== Armadillo repeat-containing protein 5 (Armc5), Mus musculus ==

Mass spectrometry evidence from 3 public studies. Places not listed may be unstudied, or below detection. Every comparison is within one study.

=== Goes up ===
- activated vs naive, in primary B cells from mouse lymph nodes: 19x (n=3)
- LPS and IL-4 (24 h) vs naive, in CD19+ B cells sorted from lymph nodes of adult C57BL/6 mice: 2.4x (n=3)
- CD3/CD28 stimulation for 48 h vs not stimulated, Foxk1 knockout, in CD8+ T cells from wild-type mice: 2.9x (n=4)

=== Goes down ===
- rapamycin vs no rapamycin, both with anti-IgM + anti-CD40 + IL-4, in primary B cells from mouse lymph nodes, activated in culture: 5.4x (n=3)
- cycloheximide vs none, during 4.5 h anti-CD3 restimulation, wild type, in in vitro activated cytotoxic T lymphocytes from mouse, maintained in IL-2: 2.2x (n=4)
- cycloheximide vs none, during 4.5 h anti-CD3 restimulation, Usp30 knockout, in in vitro activated cytotoxic T lymphocytes from mouse, maintained in IL-2: 2x (n=4)